GFA1, Glutamine--fructose-6-phosphate aminotransferase [isomerizing], Saccharomyces cerevisiae

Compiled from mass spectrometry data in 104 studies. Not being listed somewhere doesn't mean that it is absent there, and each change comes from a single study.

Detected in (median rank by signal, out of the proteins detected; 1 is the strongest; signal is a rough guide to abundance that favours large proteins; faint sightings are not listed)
meiotic cells | no. 160 of 2600 (1 study)
cultured cells | no. 370 of 2800 (92 studies, middle half 280 to 530)
colonies | no. 710 of 2500 (1 study)

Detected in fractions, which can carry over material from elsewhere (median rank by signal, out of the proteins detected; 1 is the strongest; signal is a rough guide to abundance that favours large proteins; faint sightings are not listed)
cultured cells, ribosomes | no. 72 of 1900 (1 study)
cultured cells, chromatin | no. 250 of 4300 (2 studies, 220 to 290)
cultured cells, insoluble fraction | no. 330 of 3000 (2 studies, 320 to 350)
cultured cells, soluble fraction | no. 290 of 2200 (4 studies, 220 to 360)
cultured cells, carbonate-washed membranes | no. 430 of 2900 (1 study)
cultured cells, cytosol | no. 420 of 2600 (1 study)
cultured cells, crude membranes | no. 730 of 3500 (1 study)
cultured cells, nucleus | no. 780 of 3400 (2 studies, 760 to 800)

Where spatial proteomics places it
cytosol | yeast cells

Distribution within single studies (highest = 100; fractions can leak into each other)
fractions of cultured cells: whole 100, carbonate-washed membranes 64, ER membranes, Rtn1 immunoisolation 45, crude membranes 37
fractions of cultured cells: cytosol 100, 1,000 g pellet 28, 3,000 g pellet 26, 12,000 g pellet 23, down to 78,000 g pellet 10

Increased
wild-type Saccharomyces cerevisiae cells grown in SCD medium; tunicamycin (4 h) vs untreated: 3.7x (n=4)
wild-type Saccharomyces cerevisiae cells grown in SCD medium; rpn4 deletion vs wild type, both untreated: 1.6x (n=4)
wild-type Saccharomyces cerevisiae cells grown in SCD medium; tunicamycin (4 h) vs untreated, in rpn4 deletion cells: 1.7x (n=4)
chromatin fraction of alpha-factor G1-arrested Saccharomyces cerevisiae cells; Zeocin vs untreated, in wild-type cells: 1.4x (n=3)
Saccharomyces cerevisiae cells; 37 °C for 60 min vs 25 °C, Hsf1-depleted Msn2/4-deleted cells: 2.2x (n=3)
Saccharomyces cerevisiae cells; Hsf1 depletion with Msn2/Msn4 deletion vs wild type, at 37 °C for 60 min: 3.1x (n=3)
diploid SK1 budding yeast cells; 10 h vs 0 h in sporulation medium: 2.7x (n=3)
Saccharomyces cerevisiae BY4741 cells grown in YPD; 41°C for 4 h vs 25°C, in wild-type: 1.6x (n=3)
clarified lysate of Saccharomyces cerevisiae BY4742 cells from log-phase culture; desiccated and rehydrated soluble fraction vs total lysate: 1.6x (n=3)
whole-cell homogenate of Saccharomyces cerevisiae (strain SSY122) cells grown in SCD medium; 8 mM DTT (2 h) vs untreated: 2.8x (n=3)
whole-cell homogenate of Saccharomyces cerevisiae (strain SSY122) cells grown in SCD medium; 2 ug/ml tunicamycin (3 h) vs untreated: 3.6x (n=3)

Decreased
diploid SK1 budding yeast cells; ndt80 deletion vs wild type, both at 10 h in sporulation medium: 1.8x (n=3)

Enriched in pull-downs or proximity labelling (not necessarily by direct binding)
anti-V5 pull-downs of V5-Pdr3 from W303 yeast cells vs anti-V5 pull-downs from W303 yeast cells (no V5 tag control); V5-Pdr3 pull-down vs untagged control, both under import stress: 2.1x (n=2)
anti-FLAG pull-downs from lysed mitochondria of Saccharomyces cerevisiae; Phb2-FLAG pull-down vs untagged wild-type control, LDS elution: 6.1x (n=3)

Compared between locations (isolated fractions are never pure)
high-speed sedimentation fractions of cross-linked lysate of Saccharomyces cerevisiae cells expressing Myc-tagged Tpk3; pellet vs supernatant fraction, unstressed: 7.5x lower (n=3)

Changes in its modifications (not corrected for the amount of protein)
S199 phosphorylation (P14742): Saccharomyces cerevisiae cells grown in SD medium; 8 days of starvation vs exponential growth, both untreated: quantified only in day 8 untreated (n=3)
S238 phosphorylation (P14742): Saccharomyces cerevisiae cells grown in SD medium; 8 days of starvation vs exponential growth, both untreated: quantified only in day 8 untreated (n=3)
S238 phosphorylation (P14742): Saccharomyces cerevisiae BY4741 cells; starvation vs exponential growth: 12x higher (n=2)
S332 phosphorylation (P14742): Saccharomyces cerevisiae BY4741 cells; starvation vs exponential growth: 2.2x higher (n=2)
S636 phosphorylation (P14742): Saccharomyces cerevisiae wild-type cells grown in synthetic dextrose complete medium; nitrogen starvation vs exponential growth, wild type: 1.9x lower (n=6)
T334 phosphorylation (P14742): W303 Saccharomyces cerevisiae cells synchronized in G1 with alpha factor and released; nocodazole mitotic arrest (90 min) vs early S-phase (30 min) after release from G1: 2.5x higher (n=3)